Title: 60S acidic ribosomal protein P2, putative (Tc00.1047053505977.26) in Trypanosoma cruzi

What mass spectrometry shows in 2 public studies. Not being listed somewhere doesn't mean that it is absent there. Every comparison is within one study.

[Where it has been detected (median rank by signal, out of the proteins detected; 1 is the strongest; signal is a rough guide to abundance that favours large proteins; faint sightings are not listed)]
- cultured cells — #44 of 1900 (1 study)
- cultured cells — #69 of 1900 (1 study)
- epimastigotes — #980 of 7500 (1 study)
- amastigotes — #890 of 4700 (1 study)
- trypomastigotes — #1100 of 3400 (1 study)